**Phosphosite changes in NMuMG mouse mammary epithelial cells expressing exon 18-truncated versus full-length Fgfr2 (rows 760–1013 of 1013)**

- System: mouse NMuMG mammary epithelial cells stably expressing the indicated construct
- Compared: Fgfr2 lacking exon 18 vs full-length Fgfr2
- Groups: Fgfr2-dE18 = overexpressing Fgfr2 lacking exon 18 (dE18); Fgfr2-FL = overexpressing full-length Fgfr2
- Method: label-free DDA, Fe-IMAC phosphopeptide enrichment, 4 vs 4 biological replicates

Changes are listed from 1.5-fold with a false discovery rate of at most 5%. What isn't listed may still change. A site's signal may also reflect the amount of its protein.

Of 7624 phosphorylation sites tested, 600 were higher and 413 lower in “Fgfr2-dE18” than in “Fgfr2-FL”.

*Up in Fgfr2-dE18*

| symbol | site | protein id | factor | replicates agreeing |
| --- | --- | --- | --- | --- |
| Kif2a | S139 | P28740 | 1.8x | 3/3 |
| Ndrg2 | T330 and/or S332 | Q9QYG0 | 1.8x | 4/4 |
| Asap1 | S1045 | Q9QWY8 | 1.8x | 4/4 |
| Cdkn2a | S81 | Q64364-2 | 1.8x | 4/4 |
| Sh3pxd2a | S592 | O89032 | 1.8x | 4/4 |
| Sh3pxd2b | S769 | A2AAY5 | 1.8x | 4/4 |
| Map1b | S1260 | P14873 | 1.8x | 4/4 |
| Slx9 | S38 | P58468 | 1.8x | 4/4 |
| Map1b | S1391 | P14873 | 1.8x | 4/4 |
| Map1b | S1204 | P14873 | 1.8x | 4/4 |
| Larp1 | S751 | Q6ZQ58 | 1.8x | 4/4 |
| Gja1 | S255 | P23242 | 1.8x | 2/2 |
| Hmga1 | T53 | P17095 | 1.8x | 4/4 |
| Micall2 | S766 | Q3TN34 | 1.8x | 4/4 |
| Coro1c | Y301 | Q9WUM4 | 1.8x | 4/4 |
| Gtse1 | S68 | Q8R080 | 1.8x | 4/4 |
| Fmr1 | T462 | P35922 | 1.8x | 4/4 |
| Apbb2 | S409 | Q9DBR4 | 1.8x | 4/4 |
| Eeig2 | S267 | Q8BQS4 | 1.8x | 4/4 |
| Rtkn | S520 | Q8C6B2 | 1.8x | 4/4 |
| Dbnl | S277 | Q62418 | 1.8x | 4/4 |
| Epb41l2 | Y606 | O70318 | 1.8x | 4/4 |
| Arhgef1 | S905 | Q61210 | 1.8x | 4/4 |
| Stmn1 | S25 | P54227 | 1.7x | 4/4 |
| Plec | T4037 | Q9QXS1 | 1.7x | 4/4 |
| Map1b | S1911 | P14873 | 1.7x | 4/4 |
| Git1 | S580 | Q68FF6 | 1.7x | 4/4 |
| Nrbp1 | T232 | Q99J45 | 1.7x | 4/4 |
| Sipa1l1 | S1487 | Q8C0T5 | 1.7x | 3/3 |
| Arhgef40 | T1072 | Q3UPH7 | 1.7x | 4/4 |
| Bltp3b | S934 | A2RSJ4 | 1.7x | 4/4 |
| Camk2d | S319 | Q6PHZ2 | 1.7x | 4/4 |
| Gja1 | S257 | P23242 | 1.7x | 3/3 |
| Vim | S438 | P20152 | 1.7x | 3/3 |
| Eif4b | S207 | Q8BGD9 | 1.7x | 4/4 |
| Larp4 | S717 | Q8BWW4 | 1.7x | 4/4 |
| Prrc2a | S1145 | Q7TSC1 | 1.7x | 4/4 |
| Mast4 | S1521 | Q811L6 | 1.7x | 4/4 |
| Spats2 | S472 | Q8K1N4 | 1.7x | 4/4 |
| Plekhg3 | S1291 | Q4VAC9 | 1.7x | 4/4 |
| Ndc1 | S473 | Q8VCB1 | 1.7x | 4/4 |
| Unc119 | S37 and/or S39 | Q9Z2R6 | 1.7x | 4/4 |
| Bin1 | S332 | O08539 | 1.7x | 4/4 |
| Ppp1r12a | S507 | Q9DBR7 | 1.7x | 4/4 |
| Add1 | S12 | Q9QYC0 | 1.7x | 4/4 |
| Nav1 | S394 | Q8CH77 | 1.7x | 4/4 |
| Gnl3l | S571 | Q6PGG6 | 1.7x | 2/2 |
| Arhgef12 | S1327 | Q8R4H2 | 1.7x | 4/4 |
| Nav1 | S762 | Q8CH77 | 1.7x | 4/4 |
| Sh3d19 | S388 | Q91X43 | 1.7x | 4/4 |
| Tns2 | S1000 | Q8CGB6 | 1.7x | 4/4 |
| Reep4 | S152 | Q8K072 | 1.7x | 4/4 |
| Cttnbp2nl | S522 | Q99LJ0 | 1.7x | 4/4 |
| Ubap2 | S401 | Q91VX2 | 1.7x | 4/4 |
| Mapk6 | S189 | Q61532 | 1.7x | 4/4 |
| Wnk1 | S1973 | P83741 | 1.7x | 4/4 |
| Basp1 | S169 | Q91XV3 | 1.7x | 4/4 |
| Sgta | S307 | Q8BJU0 | 1.7x | 4/4 |
| Sh3bp1 | S535 | P55194 | 1.7x | 4/4 |
| Arhgef7 | S673 | Q9ES28 | 1.7x | 4/4 |
| Speg | S2114 | Q62407 | 1.7x | 4/4 |
| Cad | S1859 | B2RQC6 | 1.7x | 4/4 |
| Lrrfip1 | S614 | Q3UZ39 | 1.7x | 4/4 |
| Sh3kbp1 | S555 | Q8R550 | 1.7x | 4/4 |
| Rpl13 | S106 | P47963 | 1.7x | 4/4 |
| Tbc1d4 | T649 | Q8BYJ6 | 1.7x | 4/4 |
| Ppp1r18 | S412 | Q8BQ30 | 1.7x | 4/4 |
| Axl | Y815 | Q00993 | 1.7x | 4/4 |
| Vasp | S317 | P70460 | 1.7x | 3/3 |
| Stk3 | S391 | Q9JI10 | 1.7x | 4/4 |
| Hmga2 | S100 | P52927 | 1.7x | 4/4 |
| Arhgef40 | S1472 | Q3UPH7 | 1.7x | 4/4 |
| Eif4b | S93 | Q8BGD9 | 1.7x | 4/4 |
| Rai14 | S516 | Q9EP71 | 1.7x | 4/4 |
| Nfat5 | S560 | Q9WV30 | 1.7x | 4/4 |
| Kmt2d | S2299 | Q6PDK2 | 1.7x | 4/4 |
| Dbnl | T299 | Q62418 | 1.7x | 4/4 |
| Rapgef3 | T380 | Q8VCC8 | 1.6x | 4/4 |
| Lgals1 | S30 | P16045 | 1.6x | 4/4 |
| Larp4b | T629 | Q6A0A2 | 1.6x | 4/4 |
| Rangap1 | S444 | P46061 | 1.6x | 4/4 |
| Itprid2 | S758 | Q922B9 | 1.6x | 3/3 |
| Samd4b | S271 | Q80XS6 | 1.6x | 3/3 |
| Traf3ip1 | S316 | Q149C2 | 1.6x | 3/3 |
| Leo1 | S66 | Q5XJE5 | 1.6x | 4/4 |
| Pfkl | S775 | P12382 | 1.6x | 4/4 |
| Sgta | S303 | Q8BJU0 | 1.6x | 4/4 |
| Camsap1 | S1069 | A2AHC3 | 1.6x | 4/4 |
| Arhgap22 | S22 | Q8BL80 | 1.6x | 4/4 |
| Atxn2l | T505 | Q7TQH0 | 1.6x | 4/4 |
| Zc3hav1 | S273 | Q3UPF5 | 1.6x | 4/4 |
| Rab11fip5 | S480 | Q8R361 | 1.6x | 4/4 |
| Gab2 | S143 | Q9Z1S8 | 1.6x | 4/4 |
| Vim | S214 | P20152 | 1.6x | 4/4 |
| Nav1 | S145 | Q8CH77 | 1.6x | 4/4 |
| Zfp36l2 | S57 | P23949 | 1.6x | 4/4 |
| Mtdh | S565 | Q80WJ7 | 1.6x | 4/4 |
| Sh3pxd2a | S812 | O89032 | 1.6x | 4/4 |
| Sik3 | T469 | Q6P4S6 | 1.6x | 4/4 |
| Otud4 | S442 | B2RRE7 | 1.6x | 4/4 |
| Vim | S42 | P20152 | 1.6x | 4/4 |
| Brix1 | S261 | Q9DCA5 | 1.6x | 4/4 |
| Skt | S1796 | A2AQ25 | 1.6x | 3/3 |
| Frmd4a | S785 | Q8BIE6 | 1.6x | 4/4 |
| Cpeb4 | S97 | Q7TN98 | 1.6x | 4/4 |
| Plec | S1443 | Q9QXS1 | 1.6x | 4/4 |
| Cobll1 | Y570 | Q3UMF0 | 1.6x | 4/4 |
| Zc3hav1 | S490 | Q3UPF5 | 1.6x | 4/4 |
| Zc3h11a | S289 | Q6NZF1 | 1.6x | 4/4 |
| Slc20a2 | S316 | Q80UP8 | 1.6x | 4/4 |
| Cnot4 | S432 | Q8BT14 | 1.6x | 4/4 |
| Dock7 | S182 | Q8R1A4 | 1.6x | 4/4 |
| Bnip3l | S167 | Q9Z2F7 | 1.6x | 3/3 |
| Fh | Y488 | P97807 | 1.6x | 4/4 |
| Rtkn | S220 | Q8C6B2 | 1.6x | 3/3 |
| Dlg5 | S264 | E9Q9R9 | 1.6x | 4/4 |
| Tcf3 | S377 | P15806 | 1.6x | 4/4 |
| Srgap3 | S858 | Q812A2 | 1.6x | 3/3 |
| Arhgap21 | S918 | Q6DFV3 | 1.6x | 4/4 |
| Cdk1 | T14 | P11440 | 1.6x | 3/3 |
| Piezo1 | S1646 | E2JF22 | 1.6x | 4/4 |
| Ncor2 | S2012 | Q9WU42 | 1.6x | 4/4 |
| Farp1 | S433 | F8VPU2 | 1.6x | 4/4 |
| Hmga1 | S6 | P17095 | 1.6x | 4/4 |
| Pla2g4a | S726 | P47713 | 1.6x | 4/4 |
| Phldb1 | S387 | Q6PDH0 | 1.6x | 4/4 |
| Mrtfa | S606 | Q8K4J6 | 1.6x | 4/4 |
| Pcbp2 | S268 | Q61990 | 1.6x | 4/4 |
| Aspscr1 | S279 | Q8VBT9 | 1.6x | 4/4 |
| Map1b | S1778 | P14873 | 1.6x | 4/4 |
| Usp9x | S2443 | P70398 | 1.6x | 4/4 |
| Map1b | T1629 | P14873 | 1.6x | 4/4 |
| Cep170 | S1213 | Q6A065 | 1.6x | 4/4 |
| Eif4g1 | S1231 | Q6NZJ6 | 1.6x | 4/4 |
| Eif4b | S406 | Q8BGD9 | 1.6x | 4/4 |
| Ago2 | S388 | Q8CJG0 | 1.6x | 4/4 |
| Pard3 | Y1076 | Q99NH2 | 1.6x | 4/4 |
| Flna | S1010 | Q8BTM8 | 1.6x | 4/4 |
| Vim | Y38 | P20152 | 1.6x | 4/4 |
| Map1b | S1317 | P14873 | 1.6x | 3/3 |
| Stambpl1 | S242 | Q76N33 | 1.6x | 4/4 |
| Krt8 | S34 | P11679 | 1.6x | 4/4 |
| Ano8 | S637 | Q6PB70 | 1.6x | 4/4 |
| Sik3 | S914 | Q6P4S6 | 1.6x | 4/4 |
| Q3UE31 | S304 | Q3UE31 | 1.6x | 4/4 |
| Nt5c2 | S529 | Q3V1L4 | 1.6x | 4/4 |
| Nhsl3 | S610 | A2A7S8 | 1.6x | 4/4 |
| Krt18 | S31 | P05784 | 1.6x | 4/4 |
| Prrc2b | S415 | Q7TPM1 | 1.6x | 4/4 |
| Ptpn11 | Y580 | P35235 | 1.6x | 4/4 |
| Atrx | S766 | Q61687 | 1.6x | 3/3 |
| Cep170b | S421 | Q80U49 | 1.6x | 4/4 |
| Znrf2 | S18 | Q71FD5 | 1.6x | 4/4 |
| Tut4 | S176 | B2RX14 | 1.5x | 4/4 |
| Bod1l | S240 | E9Q6J5 | 1.5x | 4/4 |
| Cap1 | S307 | P40124 | 1.5x | 4/4 |
| Eif4b | S597 | Q8BGD9 | 1.5x | 4/4 |
| Arhgap22 | T423 | Q8BL80 | 1.5x | 3/3 |
| Septin7 | S333 | O55131 | 1.5x | 4/4 |
| Specc1 | S847 | Q5SXY1 | 1.5x | 4/4 |
| Eif4b | S283 | Q8BGD9 | 1.5x | 4/4 |
| Hdgfl2 | S659 | Q3UMU9 | 1.5x | 4/4 |
| Apbb2 | T34 | Q9DBR4 | 1.5x | 4/4 |
| Plcl1 | S78 | Q3USB7 | 1.5x | 4/4 |
| Lrrc47 | S293 | Q505F5 | 1.5x | 4/4 |
| Bin1 | S324 | O08539 | 1.5x | 4/4 |
| Ptbp2 | S308 | Q91Z31 | 1.5x | 4/4 |
| Pxn | S83 | Q8VI36 | 1.5x | 4/4 |
| Paat | S423 | Q9D2Q3 | 1.5x | 4/4 |
| Slc9a1 | T755 | Q61165 | 1.5x | 3/3 |
| Rab11fip5 | S474 | Q8R361 | 1.5x | 4/4 |
| Prrc2a | S1083 | Q7TSC1 | 1.5x | 4/4 |
| Ap3d1 | S9 | O54774 | 1.5x | 4/4 |
| Zswim8 | S564 | Q3UHH1 | 1.5x | 4/4 |
| Irf2bpl | S313 | Q8K3X4 | 1.5x | 4/4 |
| Rpap3 | S429 | Q9D706 | 1.5x | 4/4 |
| Cep170 | S950 | Q6A065 | 1.5x | 4/4 |
| Ncoa3 | S847 | O09000 | 1.5x | 4/4 |
| Zdhhc5 | S621 | Q8VDZ4 | 1.5x | 4/4 |
| Svil | S227 | Q8K4L3 | 1.5x | 4/4 |
| Shroom4 | S657 | Q1W617 | 1.5x | 4/4 |
| Lmna | S429 | P48678 | 1.5x | 4/4 |
| Flii | S436 | Q9JJ28 | 1.5x | 4/4 |
| Peak1 | S1206 | Q69Z38 | 1.5x | 4/4 |
| Gnl3 | S95 | Q8CI11 | 1.5x | 4/4 |
| Arf1 | S147 | P84078 | 1.5x | 4/4 |
| Tanc1 | S82 | Q0VGY8 | 1.5x | 4/4 |
| Pum1 | S209 | Q80U78 | 1.5x | 4/4 |
| Cep170 | T1081 | Q6A065 | 1.5x | 4/4 |
| Sik3 | S1218 | Q6P4S6 | 1.5x | 4/4 |
| Map2 | S28 | P20357 | 1.5x | 4/4 |
| Mybbp1a | S1303 | Q7TPV4 | 1.5x | 4/4 |
| Tcf20 | S612 | Q9EPQ8 | 1.5x | 2/2 |
| Msn | S576 | P26041 | 1.5x | 4/4 |
| Cep55 | S423 | Q8BT07 | 1.5x | 4/4 |
| Ranbp3 | S58 | Q9CT10 | 1.5x | 4/4 |
| Sh3kbp1 | S631 | Q8R550 | 1.5x | 4/4 |
| Trpm7 | S1502 | Q923J1 | 1.5x | 4/4 |
| Rbm3 | S133 | O89086 | 1.5x | 4/4 |
| Vim | S459 | P20152 | 1.5x | 4/4 |
| Ube4b | S105 | Q9ES00 | 1.5x | 4/4 |
| Eif4g1 | S1081 | Q6NZJ6 | 1.5x | 4/4 |
| Prrc2a | S1002 | Q7TSC1 | 1.5x | 4/4 |

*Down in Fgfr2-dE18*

| gene name | site | accession | factor | replicates agreeing |
| --- | --- | --- | --- | --- |
| Sun2 | S55 | Q8BJS4 | 1.6x | 3/3 |
| Sorbs1 | S1209 | Q62417 | 1.6x | 3/3 |
| Fyco1 | S196 | Q8VDC1 | 1.6x | 4/4 |
| Fcho2 | S394 | Q3UQN2 | 1.5x | 4/4 |
| Usp6nl | S413 | Q80XC3 | 1.5x | 4/4 |
| Magi3 | S833 | Q9EQJ9 | 1.5x | 4/4 |
| Niban2 | S674 | Q8R1F1 | 1.5x | 4/4 |
| Chordc1 | T47 | Q9D1P4 | 1.5x | 3/3 |
| Pds5a | T731 | Q6A026 | 1.5x | 4/4 |
| Ptk2b | S375 | Q9QVP9 | 1.5x | 4/4 |
| Mark2 | S40 | Q05512 | 1.5x | 4/4 |
| Tjp1 | S131 | P39447 | 1.5x | 4/4 |
| Ndrg1 | S2 | Q62433 | 1.5x | 4/4 |
| Klc4 | S565 | Q9DBS5 | 1.5x | 4/4 |
| Usp6nl | S544 | Q80XC3 | 1.5x | 4/4 |
| Pcyt1a | S347 | P49586 | 1.5x | 4/4 |
| Cast | S444 | P51125 | 1.5x | 4/4 |
| Osbpl3 | S250 | Q9DBS9 | 1.5x | 4/4 |
| Osbpl3 | S272 | Q9DBS9 | 1.5x | 4/4 |
| Chd4 | S1524 | Q6PDQ2 | 1.5x | 4/4 |
| Tmpo | S158 | Q61029-3 | 1.5x | 4/4 |
| Q8K2W9 | S226 | Q8K2W9 | 1.5x | 3/3 |
| Nhsl3 | S143 | A2A7S8 | 1.5x | 4/4 |
| Stmn1 | S63 | P54227 | 1.5x | 4/4 |
| Pdlim2 | S199 | Q8R1G6 | 1.5x | 4/4 |
| Nab1 | S327 | Q61122 | 1.5x | 4/4 |
| Afdn | S1173 | Q9QZQ1 | 1.5x | 4/4 |
| Irf3 | S135 | P70671 | 1.5x | 4/4 |
| Fam111a | S59 | Q9D2L9 | 1.5x | 4/4 |
| Bcar1 | S432 | Q61140 | 1.5x | 4/4 |
| Tjap1 | S452 | Q9DCD5 | 1.5x | 4/4 |
| Nfia | S310 | Q02780 | 1.5x | 4/4 |
| Casp8 | S188 | O89110 | 1.5x | 4/4 |
| Pkn1 | S920 | P70268 | 1.5x | 4/4 |
| Epb41l5 | S366 | Q8BGS1 | 1.5x | 2/2 |
| Sbno2 | T1237 | Q7TNB8 | 1.5x | 2/2 |
| Snx12 | S73 | O70493 | 1.5x | 4/4 |
| Kctd12 | S187 | Q6WVG3 | 1.5x | 3/3 |
| Traf7 | S12 | Q922B6 | 1.5x | 3/3 |
| Rock1 | S1341 | P70335 | 1.5x | 4/4 |
| Tk1 | S13 | P04184 | 1.5x | 4/4 |
| Sun2 | S39 | Q8BJS4 | 1.5x | 2/2 |
| Fgfr2 | Y588 | P21803 | 1.5x | 4/4 |
| Plekhg2 | S1277 | Q6KAU7 | 1.5x | 4/4 |
| Hirip3 | S134 | Q8BLH7 | 1.5x | 4/4 |
| Dop1b | S719 | Q3UHQ6 | 1.5x | 4/4 |
| Tjp1 | S617 | P39447 | 1.5x | 4/4 |
| Kif3a | T635 | P28741 | 1.5x | 4/4 |
| Rbbp8 | S326 | Q80YR6 | 1.5x | 4/4 |
| Fnbp1l | S501 | Q8K012 | 1.5x | 4/4 |
| Stk10 | S416 | O55098 | 1.5x | 4/4 |